== GNAI2 Guanine nucleotide-binding protein G(i) subunit alpha-2, Canis lupus ==

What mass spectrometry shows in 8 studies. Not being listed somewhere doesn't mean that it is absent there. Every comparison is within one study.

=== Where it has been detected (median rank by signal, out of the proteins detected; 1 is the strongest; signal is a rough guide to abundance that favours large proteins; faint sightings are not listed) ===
- endothelial colony-forming cells [#290 of 7200 (1 study)]
- mammary tumor [#450 of 2000 (1 study)]

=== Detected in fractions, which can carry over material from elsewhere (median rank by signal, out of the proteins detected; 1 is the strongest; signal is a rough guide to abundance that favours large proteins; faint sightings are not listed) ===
- dog uterine stromal cells, extracellular vesicles [#32 of 2200 (1 study)]
- MDCK cells, extracellular vesicles [#56 of 570 (1 study)]
- cerebrospinal fluid, extracellular vesicles [#110 of 1300 (1 study)]
- cerebrospinal fluid, SEC fraction 4 [#260 of 1100 (1 study)]
- jejunum, mucus [#790 of 3500 (1 study)]

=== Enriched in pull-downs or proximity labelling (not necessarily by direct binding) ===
- claudin 18.1 pull-down vs GFP alone — anti-GFP pull-downs from MDCK-C7 cells expressing tagged human claudins or GFP — 2.1-fold (n=4)
- Pals1-APEX2-EGFP with H2O2 (0 min) vs no-peroxide control — streptavidin pull-downs of APEX2 proximity-labelled proteins from MDCK-II cells — quantified only in Pals1 0 min (n=3)

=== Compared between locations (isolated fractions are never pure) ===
- SEC fraction 3 vs SEC fraction 4 — pooled cerebrospinal fluid from dogs — 4.9-fold higher (n=3)
- SEC fraction 3 vs SEC fraction 5 — pooled cerebrospinal fluid from dogs — 140-fold higher (n=3)